hemW Heme chaperone HemW, Bacillus subtilis

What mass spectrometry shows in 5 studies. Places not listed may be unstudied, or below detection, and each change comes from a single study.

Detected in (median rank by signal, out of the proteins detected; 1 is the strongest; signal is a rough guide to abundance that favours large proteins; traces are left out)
  spores and germinating cells: #950 of 1500 (1 study)
  pellicle biofilm: #1200 of 2500 (1 study)
  cultured cells: #1100 of 1700 (3 studies, 1000 to 1200)

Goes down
  Bacillus subtilis PY79 wild-type cells | 3% ethanol (60 min) vs untreated | 1.7-fold (n=3)
  Bacillus subtilis PY79 cells with stop codons in rsbRA and rsbS and deletion of other stressosome components | 3% ethanol (60 min) vs untreated, in rsbRA/rsbS stop-codon strain | 1.6-fold (n=3)